**CRYBA4 – Beta-crystallin A4 in Bos taurus [P11842]**

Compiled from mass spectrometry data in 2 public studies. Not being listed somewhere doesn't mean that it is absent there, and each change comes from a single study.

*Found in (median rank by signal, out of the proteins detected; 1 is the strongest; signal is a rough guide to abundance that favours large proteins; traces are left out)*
vitreous humor: no. 87 of 1200 (1 study)

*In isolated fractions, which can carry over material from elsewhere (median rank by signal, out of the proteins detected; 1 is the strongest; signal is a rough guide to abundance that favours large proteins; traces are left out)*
lens cortex, soluble fraction: no. 7 of 710 (1 study)
lens cortex, insoluble fraction: no. 25 of 1200 (1 study)

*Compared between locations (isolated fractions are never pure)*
soluble fraction of lens cortex fiber cells from bovine lenses | outer cortex region 1 vs outer cortex region 2 | 1.9× lower (n=4)